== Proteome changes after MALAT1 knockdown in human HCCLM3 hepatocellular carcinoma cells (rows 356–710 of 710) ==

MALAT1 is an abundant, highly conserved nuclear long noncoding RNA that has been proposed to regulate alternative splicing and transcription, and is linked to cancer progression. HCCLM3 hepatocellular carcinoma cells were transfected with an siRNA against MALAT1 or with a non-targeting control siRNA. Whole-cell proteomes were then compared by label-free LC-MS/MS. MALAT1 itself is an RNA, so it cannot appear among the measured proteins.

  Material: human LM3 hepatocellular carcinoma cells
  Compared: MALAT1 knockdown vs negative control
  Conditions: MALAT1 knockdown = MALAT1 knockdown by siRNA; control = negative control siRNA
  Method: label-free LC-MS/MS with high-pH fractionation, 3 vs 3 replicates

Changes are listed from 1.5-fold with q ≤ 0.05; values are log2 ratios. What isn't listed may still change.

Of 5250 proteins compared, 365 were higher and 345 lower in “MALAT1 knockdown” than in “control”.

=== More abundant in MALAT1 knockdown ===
Gene	Protein	Log2 fold change	Consistent replicates	q
EIF1AX/EIF1AY	Eukaryotic translation initiation factor 1A, X-chromosomal	+0.9	3/3	0.01
PIAS4	E3 SUMO-protein ligase PIAS4	+0.9	3/3	0.02
SYVN1	E3 ubiquitin-protein ligase synoviolin	+0.9	3/3	0.03
S100A11	Protein S100-A11	+0.9	3/3	0.007
MTCH1	Mitochondrial carrier homolog 1	+0.9	3/3	0.02
PRSS21	Testisin	+0.9	3/3	0.01
HFE	Hereditary hemochromatosis protein	+0.9	3/3	0.05
XRCC4	DNA repair protein XRCC4	+0.9	3/3	0.04
RPS15	Small ribosomal subunit protein uS19	+0.9	3/3	0.02
UBLCP1	Ubiquitin-like domain-containing CTD phosphatase 1	+0.9	3/3	0.05
PDCL3	Phosducin-like protein 3	+0.9	3/3	0.01
ZNF512	Zinc finger protein 512	+0.9	3/3	0.05
NUBP1	Cytosolic Fe-S cluster assembly factor NUBP1	+0.9	3/3	0.02
WDR82	WD repeat-containing protein 82	+0.8	3/3	0.02
CD276	CD276 antigen	+0.8	3/3	0.02
PYCR3	Pyrroline-5-carboxylate reductase 3	+0.8	3/3	0.02
LYAR	Cell growth-regulating nucleolar protein	+0.8	3/3	0.005
ZNF592	Zinc finger protein 592	+0.8	3/3	0.03
CDK6	Cyclin-dependent kinase 6	+0.8	3/3	0.01
STX12	Syntaxin-12	+0.8	3/3	0.03
G3BP2	Ras GTPase-activating protein-binding protein 2	+0.8	3/3	0.004
NDUFA12	NADH dehydrogenase [ubiquinone] 1 alpha subcomplex subunit 12	+0.8	3/3	0.02
SEC61B	Protein transport protein Sec61 subunit beta	+0.8	3/3	0.01
COL4A1	Collagen alpha-1(IV) chain	+0.8	3/3	0.03
RAB9A	Ras-related protein Rab-9A	+0.8	3/3	0.005
S100A16	Protein S100-A16	+0.8	3/3	0.009
CRIP1	Cysteine-rich protein 1	+0.8	3/3	0.05
FABP3	Fatty acid-binding protein, heart	+0.8	3/3	0.01
PSMA2	Proteasome subunit alpha type-2	+0.8	3/3	0.03
DDX49	Probable ATP-dependent RNA helicase DDX49	+0.8	3/3	0.02
FUNDC2	FUN14 domain-containing protein 2	+0.8	3/3	0.05
PTGFRN	Prostaglandin F2 receptor negative regulator	+0.8	3/3	0.02
RPL31	Large ribosomal subunit protein eL31	+0.8	3/3	0.03
MMTAG2	Multiple myeloma tumor-associated protein 2	+0.8	3/3	0.03
DYNLL1	Dynein light chain 1, cytoplasmic	+0.8	3/3	0.04
SNRPD2	Small nuclear ribonucleoprotein Sm D2	+0.8	3/3	0.01
SMAD2	Mothers against decapentaplegic homolog 2	+0.8	3/3	0.01
VPS29	Vacuolar protein sorting-associated protein 29	+0.8	3/3	0.009
PSMB1	Proteasome subunit beta type-1	+0.8	3/3	0.004
ATP5PB	ATP synthase peripheral stalk subunit b, mitochondrial	+0.8	3/3	0.04
LBR	Delta(14)-sterol reductase LBR	+0.8	3/3	0.008
DYNLT1	Dynein light chain Tctex-type 1	+0.8	3/3	0.02
MARCKSL1	MARCKS-related protein	+0.8	3/3	0.02
H2AZ2/H2AZ1	Histone H2A.V	+0.8	3/3	0.008
PPCS	Phosphopantothenate--cysteine ligase	+0.8	3/3	0.03
RPS27	Small ribosomal subunit protein eS27	+0.8	3/3	0.009
GANAB	Neutral alpha-glucosidase AB	+0.8	3/3	0.004
PARP14	Protein mono-ADP-ribosyltransferase PARP14	+0.8	3/3	0.03
RPS4X	Small ribosomal subunit protein eS4, X isoform	+0.8	3/3	0.004
POLR3A	DNA-directed RNA polymerase III subunit RPC1	+0.8	3/3	0.03
DNAJC10	DnaJ homolog subfamily C member 10	+0.8	3/3	0.01
PXN	Paxillin	+0.7	3/3	0.01
RPS18	Small ribosomal subunit protein uS13	+0.7	3/3	0.02
TBC1D9B	TBC1 domain family member 9B	+0.7	3/3	0.03
SLIRP	SRA stem-loop-interacting RNA-binding protein, mitochondrial	+0.7	3/3	0.01
DAG1	Dystroglycan 1	+0.7	3/3	0.01
S100A13	Protein S100-A13	+0.7	3/3	0.04
RPS5	Small ribosomal subunit protein uS7	+0.7	3/3	0.005
HMGB1/HMGB1P1	High mobility group protein B1	+0.7	3/3	0.01
TMEM214	Transmembrane protein 214	+0.7	3/3	0.01
NCBP2	Nuclear cap-binding protein subunit 2	+0.7	3/3	0.05
FMNL1	Formin-like protein 1	+0.7	3/3	0.04
PCYT1A	Choline-phosphate cytidylyltransferase A	+0.7	3/3	0.03
PEX3	Peroxisomal biogenesis factor 3	+0.7	3/3	0.05
ADAM15	Disintegrin and metalloproteinase domain-containing protein 15	+0.7	3/3	0.03
CELF1	CUGBP Elav-like family member 1	+0.7	3/3	0.02
DLD	Dihydrolipoyl dehydrogenase, mitochondrial	+0.7	3/3	0.01
SUN2	SUN domain-containing protein 2	+0.7	3/3	0.02
ENO3	Beta-enolase	+0.7	3/3	0.01
SPATS2L	SPATS2-like protein	+0.7	3/3	0.04
JMJD6	Bifunctional arginine demethylase and lysyl-hydroxylase JMJD6	+0.7	3/3	0.03
SEC61A1	Protein transport protein Sec61 subunit alpha isoform 1	+0.7	3/3	0.02
OXA1L	Mitochondrial inner membrane protein OXA1L	+0.7	3/3	0.05
RPL9	Large ribosomal subunit protein uL6	+0.7	3/3	0.04
SMAP1	Stromal membrane-associated protein 1	+0.7	3/3	0.02
NELFB	Negative elongation factor B	+0.7	3/3	0.02
ADARB1	Double-stranded RNA-specific editase 1	+0.7	3/3	0.02
NQO1	NAD(P)H dehydrogenase [quinone] 1	+0.7	3/3	0.02
EMC1	ER membrane protein complex subunit 1	+0.7	3/3	0.02
POLR2E	DNA-directed RNA polymerases I, II, and III subunit RPABC1	+0.7	3/3	0.03
NFIC	Nuclear factor 1 C-type	+0.7	3/3	0.02
PLCD3	1-phosphatidylinositol 4,5-bisphosphate phosphodiesterase delta-3	+0.7	3/3	0.02
PMM2	Phosphomannomutase 2	+0.7	3/3	0.02
MRPS25	Small ribosomal subunit protein mS25	+0.7	3/3	0.03
PMPCB	Mitochondrial-processing peptidase subunit beta	+0.7	3/3	0.01
MOCS3	Adenylyltransferase and sulfurtransferase MOCS3	+0.7	3/3	0.03
RBM14	RNA-binding protein 14	+0.7	3/3	0.005
FUS	RNA-binding protein FUS	+0.7	3/3	0.007
XRCC1	DNA repair protein XRCC1	+0.7	3/3	0.02
GEMIN6	Gem-associated protein 6	+0.7	3/3	0.03
EIF4A2	Eukaryotic initiation factor 4A-II	+0.7	3/3	0.03
UBE3A	Ubiquitin-protein ligase E3A	+0.7	3/3	0.03
ANKRD52	Serine/threonine-protein phosphatase 6 regulatory ankyrin repeat subunit C	+0.7	3/3	0.01
MRPL24	Large ribosomal subunit protein uL24m	+0.7	3/3	0.02
UBXN7	UBX domain-containing protein 7	+0.7	3/3	0.02
RPL7	Large ribosomal subunit protein uL30	+0.7	3/3	0.02
IDH2	Isocitrate dehydrogenase [NADP], mitochondrial	+0.7	3/3	0.03
RFC4	Replication factor C subunit 4	+0.7	3/3	0.03
SPG21	Maspardin	+0.7	3/3	0.04
LMNB1	Lamin-B1	+0.6	3/3	0.005
APLP2	Amyloid beta precursor like protein 2	+0.6	3/3	0.03
CTSA	Lysosomal protective protein	+0.6	3/3	0.04
EXOSC8	Exosome complex component RRP43	+0.6	3/3	0.02
RPS7	Small ribosomal subunit protein eS7	+0.6	3/3	0.03
MTMR12	Myotubularin-related protein 12	+0.6	3/3	0.03
PAPSS1	Bifunctional 3'-phosphoadenosine 5'-phosphosulfate synthase 1	+0.6	3/3	0.03
PPP2R5D	Serine/threonine-protein phosphatase 2A 56 kDa regulatory subunit delta isoform	+0.6	3/3	0.03
RPL7A	Large ribosomal subunit protein eL8	+0.6	3/3	0.009
ATP5F1C	ATP synthase F(1) complex subunit gamma, mitochondrial	+0.6	3/3	0.01
ADSL	Adenylosuccinate lyase	+0.6	3/3	0.01
RPL6	Large ribosomal subunit protein eL6	+0.6	3/3	0.01
TMEM33	Transmembrane protein 33	+0.6	3/3	0.02
TUFM	Elongation factor Tu, mitochondrial	+0.6	3/3	0.01
CHCHD3	MICOS complex subunit MIC19	+0.6	3/3	0.01
SDF2L1	Stromal cell-derived factor 2-like protein 1	+0.6	3/3	0.03
ATP5MG	ATP synthase F(0) complex subunit g, mitochondrial	+0.6	3/3	0.04
OAT	Ornithine aminotransferase, mitochondrial	+0.6	3/3	0.01
CCPG1	Cell cycle progression protein 1	+0.6	3/3	0.04
CTNNB1	Catenin beta-1	+0.6	3/3	0.02
PIGS	GPI-anchor transamidase component PIGS	+0.6	3/3	0.04
ARHGAP21	Rho GTPase-activating protein 21	+0.6	3/3	0.02
FNBP1L	Formin-binding protein 1-like	+0.6	3/3	0.04

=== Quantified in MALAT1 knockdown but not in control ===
Gene	Description	Replicates detected
ZNF384	Zinc finger protein 384	3/3
ABHD12	Lysophosphatidylserine lipase ABHD12	3/3
VPS13A	Intermembrane lipid transfer protein VPS13A	3/3
TIMM10	Mitochondrial import inner membrane translocase subunit Tim10	3/3
ARPIN	Arpin	3/3
GLTP	Glycolipid transfer protein	3/3
DPCD	Protein DPCD	3/3
MVB12A	Multivesicular body subunit 12A	3/3
PIP5K1C	Phosphatidylinositol 4-phosphate 5-kinase type-1 gamma	3/3
DTWD1	tRNA-uridine aminocarboxypropyltransferase 1	3/3
POC1B	POC1 centriolar protein homolog B	3/3
NR4A1	Nuclear receptor subfamily 4immunitygroup A member 1	3/3
MMGT1	ER membrane protein complex subunit 5	3/3
AFTPH	Aftiphilin	3/3
MED10	Mediator of RNA polymerase II transcription subunit 10	3/3
DNTTIP1	Deoxynucleotidyltransferase terminal-interacting protein 1	3/3
NAA38	N-alpha-acetyltransferase 38, NatC auxiliary subunit	3/3
KYAT3	Kynurenine--oxoglutarate transaminase 3	3/3
GRB10	Growth factor receptor-bound protein 10	3/3
TM7SF3	Transmembrane 7 superfamily member 3	3/3
RINT1	RAD50-interacting protein 1	3/3
CDC42BPA	Serine/threonine-protein kinase MRCK alpha	3/3
TERF2	Telomeric repeat-binding factor 2	3/3
PSMB10	Proteasome subunit beta type-10	3/3
HDDC3	Guanosine-3',5'-bis(diphosphate) 3'-pyrophosphohydrolase MESH1	3/3
PPIP5K2	Inositol hexakisphosphate and diphosphoinositol-pentakisphosphate kinase 2	3/3
DSCC1	Sister chromatid cohesion protein DCC1	3/3
TTPAL	Alpha-tocopherol transfer protein-like	3/3
CYFIP2	Cytoplasmic FMR1-interacting protein 2	3/3
IRF9	Interferon regulatory factor 9	3/3
MALT1	Mucosa-associated lymphoid tissue lymphoma translocation protein 1	3/3
NSMCE4A	Non-structural maintenance of chromosomes element 4 homolog A	3/3
ULK1	Serine/threonine-protein kinase ULK1	3/3
MEIS2/MEIS1	Homeobox protein Meis2	3/3
ARMC10	Armadillo repeat-containing protein 10	3/3
DAGLB	Diacylglycerol lipase-beta	3/3
KCTD5	BTB/POZ domain-containing protein KCTD5	3/3
HS1BP3	HCLS1-binding protein 3	3/3
KIAA1217	Sickle tail protein homolog	3/3
C19orf25	UPF0449 protein C19orf25	3/3
TPPP	Tubulin polymerization-promoting protein	3/3
MRPS15	Small ribosomal subunit protein uS15m	3/3
PLEKHM2	Pleckstrin homology domain-containing family M member 2	3/3
SCNM1	Sodium channel modifier 1	3/3
TFDP1	Transcription factor Dp-1	3/3
LMCD1	LIM and cysteine-rich domains protein 1	3/3
RIC8B	Chaperone Ric-8B	3/3
COMMD1	COMM domain-containing protein 1	3/3
TBX1	T-box transcription factor TBX1	3/3
NABP2	SOSS complex subunit B1	3/3
FAM193B	Protein FAM193B	3/3
POLB	DNA polymerase beta	3/3
C1orf122	Uncharacterized protein C1orf122	3/3
DAB2IP	Disabled homolog 2-interacting protein	3/3
ADCY9	Adenylate cyclase type 9	3/3
UQCC3	Ubiquinol-cytochrome-c reductase complex assembly factor 3	3/3
EFR3A	Protein EFR3 homolog A	3/3
TAF9/TAF9B	Transcription initiation factor TFIID subunit 9	3/3
RREB1	Ras-responsive element-binding protein 1	3/3
ITPR2	Inositol 1,4,5-trisphosphate-gated calcium channel ITPR2	3/3
BNIP1	Vesicle transport protein SEC20	3/3
BRD9	Bromodomain-containing protein 9	3/3
MYL9	Myosin regulatory light polypeptide 9	3/3
ARNT	Aryl hydrocarbon receptor nuclear translocator	3/3
SP3	Transcription factor Sp3	3/3

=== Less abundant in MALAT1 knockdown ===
Gene name	Protein	Log2 fold change	Consistent replicates	q
CYB5B	Cytochrome b5 type B	-0.8	3/3	0.004
PRKD2	Serine/threonine-protein kinase D2	-0.8	3/3	0.04
PARP10	Protein mono-ADP-ribosyltransferase PARP10	-0.8	3/3	0.04
WDR55	WD repeat-containing protein 55	-0.8	3/3	0.03
TBC1D15	TBC1 domain family member 15	-0.8	3/3	0.02
CDK7	Cyclin-dependent kinase 7	-0.8	3/3	0.03
GABPB1	GA-binding protein subunit beta-1	-0.8	3/3	0.03
CDA	Cytidine deaminase	-0.8	3/3	0.01
CBFB	Core-binding factor subunit beta	-0.8	3/3	0.02
CPD	Carboxypeptidase D	-0.8	3/3	0.04
CHAMP1	Chromosome alignment-maintaining phosphoprotein 1	-0.8	3/3	0.01
NDUFS8	NADH dehydrogenase [ubiquinone] iron-sulfur protein 8, mitochondrial	-0.8	3/3	0.02
UROD	Uroporphyrinogen decarboxylase	-0.8	3/3	0.02
FASTKD2	FAST kinase domain-containing protein 2, mitochondrial	-0.8	3/3	0.02
SLC30A1	Proton-coupled zinc antiporter SLC30A1	-0.8	3/3	0.006
RBMS1	RNA-binding motif, single-stranded-interacting protein 1	-0.8	3/3	0.05
DDI2	Protein DDI1 homolog 2	-0.8	3/3	0.03
GYG1	Glycogenin-1	-0.7	3/3	0.02
RETSAT	All-trans-retinol 13,14-reductase	-0.7	3/3	0.03
RHOT2	Mitochondrial Rho GTPase 2	-0.7	3/3	0.008
GSN	Gelsolin	-0.7	3/3	0.01
IGBP1	Immunoglobulin-binding protein 1	-0.7	3/3	0.01
IGSF3	Immunoglobulin superfamily member 3	-0.7	3/3	0.05
FANCD2	Fanconi anemia group D2 protein	-0.7	3/3	0.04
SNAP29	Synaptosomal-associated protein 29	-0.7	3/3	0.02
MADD	MAP kinase-activating death domain protein	-0.7	3/3	0.04
SLC12A2	Solute carrier family 12 member 2	-0.7	3/3	0.02
MRPL1	Large ribosomal subunit protein uL1m	-0.7	3/3	0.03
KIF1B	Kinesin-like protein KIF1B	-0.7	3/3	0.04
ACTG2/ACTA2	Actin, gamma-enteric smooth muscle	-0.7	3/3	0.03
CBX8	Chromobox protein homolog 8	-0.7	3/3	0.03
HSPB8	Heat shock protein beta-8	-0.7	3/3	0.04
ADSS2	Adenylosuccinate synthetase isozyme 2	-0.7	3/3	0.004
NUCB2	Nucleobindin-2	-0.7	3/3	0.02
DLG3	Disks large homolog 3	-0.7	3/3	0.04
DNAJB6	DnaJ homolog subfamily B member 6	-0.7	3/3	0.05
PALLD	Palladin	-0.7	3/3	0.007
SNRPB2	U2 small nuclear ribonucleoprotein B''	-0.7	3/3	0.02
SNCA	Alpha-synuclein	-0.7	3/3	0.02
RO60	RNA-binding protein RO60	-0.7	3/3	0.01
ITGB4	Integrin beta-4	-0.7	3/3	0.01
ATP2A2	Sarcoplasmic/endoplasmic reticulum calcium ATPase 2	-0.7	3/3	0.005
AP1B1	AP-1 complex subunit beta-1	-0.7	3/3	0.01
TM9SF3	Transmembrane 9 superfamily member 3	-0.7	3/3	0.05
CAPZA1	F-actin-capping protein subunit alpha-1	-0.7	3/3	0.01
DDX55	ATP-dependent RNA helicase DDX55	-0.7	3/3	0.02
UBE2T	Ubiquitin-conjugating enzyme E2 T	-0.7	3/3	0.01
GAMT	Guanidinoacetate N-methyltransferase	-0.7	3/3	0.03
JPT1	Jupiter microtubule associated homolog 1	-0.7	3/3	0.02
BOLA2	BolA-like protein 2	-0.7	3/3	0.05
SETD2	Histone-lysine N-methyltransferase SETD2	-0.7	3/3	0.04
GGT1/GGT3P/GGT2P	Glutathione hydrolase 1 proenzyme	-0.7	3/3	0.05
MRPS35	Small ribosomal subunit protein mS35	-0.7	3/3	0.02
EPS15	Epidermal growth factor receptor substrate 15	-0.7	3/3	0.05
SIPA1	Signal-induced proliferation-associated protein 1	-0.7	3/3	0.03
MFF	Mitochondrial fission factor	-0.7	3/3	0.02
HPS3	BLOC-2 complex member HPS3	-0.7	3/3	0.04
CHMP5	Charged multivesicular body protein 5	-0.7	3/3	0.02
URI1	Unconventional prefoldin RPB5 interactor 1	-0.7	3/3	0.02
RAB18	Ras-related protein Rab-18	-0.7	3/3	0.02
CLPTM1	Putative lipid scramblase CLPTM1	-0.7	3/3	0.02
ARF1/ARF3	ADP-ribosylation factor 1	-0.7	3/3	0.01
CYB5R3	NADH-cytochrome b5 reductase 3	-0.6	3/3	0.02
PSMD10	26S proteasome non-ATPase regulatory subunit 10	-0.6	3/3	0.02
GLT8D1	Glycosyltransferase 8 domain-containing protein 1	-0.6	3/3	0.04
PCID2	PCI domain-containing protein 2	-0.6	3/3	0.03
HINT1	Adenosine 5'-monophosphoramidase HINT1	-0.6	3/3	0.04
ARHGEF7	Rho guanine nucleotide exchange factor 7	-0.6	3/3	0.05
PPP1R2/PPP1R2B	Protein phosphatase inhibitor 2	-0.6	3/3	0.02
ERC1	ELKS/Rab6-interacting/CAST family member 1	-0.6	3/3	0.02
CEBPB	CCAAT/enhancer-binding protein beta	-0.6	3/3	0.04
LRSAM1	E3 ubiquitin-protein ligase LRSAM1	-0.6	3/3	0.03
PTBP3	Polypyrimidine tract-binding protein 3	-0.6	3/3	0.05
FANCI	Fanconi anemia group I protein	-0.6	3/3	0.02
PDCD5	Programmed cell death protein 5	-0.6	3/3	0.01
GRHPR	Glyoxylate reductase/hydroxypyruvate reductase	-0.6	3/3	0.03
TRIM28	Transcription intermediary factor 1-beta	-0.6	3/3	0.006
NUDT5	ADP-sugar pyrophosphatase	-0.6	3/3	0.02
RPP30	Ribonuclease P protein subunit p30	-0.6	3/3	0.02
RAB35	Ras-related protein Rab-35	-0.6	3/3	0.02
CAMSAP2	Calmodulin-regulated spectrin-associated protein 2	-0.6	3/3	0.03
RAI14	Ankycorbin	-0.6	3/3	0.03
PQBP1	Polyglutamine-binding protein 1	-0.6	3/3	0.02
ATXN10	Ataxin-10	-0.6	3/3	0.01
NLE1	Notchless protein homolog 1	-0.6	3/3	0.05
HIBADH	3-hydroxyisobutyrate dehydrogenase, mitochondrial	-0.6	3/3	0.01
PPAT	Amidophosphoribosyltransferase	-0.6	3/3	0.03
PHAX	Phosphorylated adapter RNA export protein	-0.6	3/3	0.04
KRI1	Protein KRI1 homolog	-0.6	3/3	0.02
TPD52	Tumor protein D52	-0.6	3/3	0.01
HM13	Signal peptide peptidase	-0.6	3/3	0.02
LSM14B	Protein LSM14 homolog B	-0.6	3/3	0.05
TIA1	Cytotoxic granule associated RNA binding protein TIA1	-0.6	3/3	0.04
ALYREF	THO complex subunit 4	-0.6	3/3	0.02
ARL6IP4	ADP-ribosylation factor-like protein 6-interacting protein 4	-0.6	3/3	0.05
RAP1GDS1	Rap1 GTPase-GDP dissociation stimulator 1	-0.6	3/3	0.02
TSG101	Tumor susceptibility gene 101 protein	-0.6	3/3	0.02
OTUD5	OTU domain-containing protein 5	-0.6	3/3	0.04
ATP6V1D	V-type proton ATPase subunit D	-0.6	3/3	0.04
USP47	Ubiquitin carboxyl-terminal hydrolase 47	-0.6	3/3	0.02

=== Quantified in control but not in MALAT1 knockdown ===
Gene name	Protein	Replicates detected
CHKA	Choline kinase alpha	3/3
PLGRKT	Plasminogen receptor (KT)	3/3
TBC1D7	TBC1 domain family member 7	3/3
SKA1	SKA complex subunit 1	3/3
CLSPN	Claspin	3/3
CLMP	CXADR-like membrane protein	3/3
EIF4ENIF1	Eukaryotic translation initiation factor 4E transporter	3/3
GPR108	Protein GPR108	3/3
ZDHHC20	Palmitoyltransferase ZDHHC20	3/3
BLOC1S5	Biogenesis of lysosome-related organelles complex 1 subunit 5	3/3
ARHGAP42	Rho GTPase-activating protein 42	3/3
VPS72	Vacuolar protein sorting-associated protein 72 homolog	3/3
NAA16	N-alpha-acetyltransferase 16, NatA auxiliary subunit	3/3
RB1	Retinoblastoma-associated protein	3/3
WNT5A	Protein Wnt-5a	3/3
RGPD8	RANBP2-like and GRIP domain-containing protein 8	3/3
KIF18A	Kinesin-like protein KIF18A	3/3
GPRIN1	G protein-regulated inducer of neurite outgrowth 1	3/3
SPAG1	Sperm-associated antigen 1	3/3
UBIAD1	UbiA prenyltransferase domain-containing protein 1	3/3
GPRC5C	G-protein coupled receptor family C group 5 member C	3/3
RAB3IL1	Guanine nucleotide exchange factor for Rab-3A	3/3
ATG2B	Autophagy-related protein 2 homolog B	3/3
MLLT6	Protein AF-17	3/3
ZNF629	Zinc finger protein 629	3/3
ZFAND1	AN1-type zinc finger protein 1	3/3
F8A1	40-kDa huntingtin-associated protein	3/3
FAM193A	Protein FAM193A	3/3
PAFAH2	Platelet-activating factor acetylhydrolase 2, cytoplasmic	3/3
TDP1	Tyrosyl-DNA phosphodiesterase 1	3/3
TUSC1	Tumor suppressor candidate gene 1 protein	3/3
KDM4C	Lysine-specific demethylase 4C	3/3
CRYBG1	Beta/gamma crystallin domain-containing protein 1	3/3
CHST3	Carbohydrate sulfotransferase 3	3/3
FAM32A	Protein FAM32A	3/3
SAP30	Histone deacetylase complex subunit SAP30	3/3
HEXIM2	Protein HEXIM2	3/3
SNAP47	Synaptosomal-associated protein 47	3/3
SMOC1	SPARC-related modular calcium-binding protein 1	3/3
PCBD2	Pterin-4-alpha-carbinolamine dehydratase 2	3/3
GTF2IRD1	General transcription factor II-I repeat domain-containing protein 1	3/3
CENPC	Centromere protein C	3/3
USP25	Ubiquitin carboxyl-terminal hydrolase 25	3/3
SREBF1	Sterol regulatory element-binding protein 1	3/3
ACAP3	Arf-GAP with coiled-coil, ANK repeat and PH domain-containing protein 3	3/3
DNMT3A	DNA (cytosine-5)-methyltransferase 3A	3/3
RNF10	E3 ubiquitin-protein ligase RNF10	3/3
ANKS3	Ankyrin repeat and SAM domain-containing protein 3	3/3
GTF2H4	General transcription factor IIH subunit 4	3/3
SMPD1	Sphingomyelin phosphodiesterase	3/3
FBXO11	F-box only protein 11	3/3
ARHGEF17	Rho guanine nucleotide exchange factor 17	3/3
KMT2B	Histone-lysine N-methyltransferase 2B	3/3
SP140L/SP140	Nuclear body protein SP140-like protein	3/3
PPP1R15B	Protein phosphatase 1 regulatory subunit 15B	3/3
TAOK2	Serine/threonine-protein kinase TAO2	3/3
TCEAL9	Transcription elongation factor A protein-like 9	3/3
FBXW11	F-box/WD repeat-containing protein 11	3/3
RNF11	RING finger protein 11	3/3
ZNF552/ZNF586	Zinc finger protein 552	3/3
RXRA	Retinoic acid receptor RXR-alpha	3/3
FOXF1/FOXF2	Forkhead box protein F1	3/3
EPG5	Ectopic P granules protein 5 homolog	3/3
ZNF221	Zinc finger protein 221	3/3
IGF2BP2	Insulin-like growth factor 2 mRNA-binding protein 2	3/3
TENT2	Poly(A) RNA polymerase GLD2	3/3
CEP57	Centrosomal protein of 57 kDa	3/3
ZNF260/ZNF565/ZNF599	Zinc finger protein 260	3/3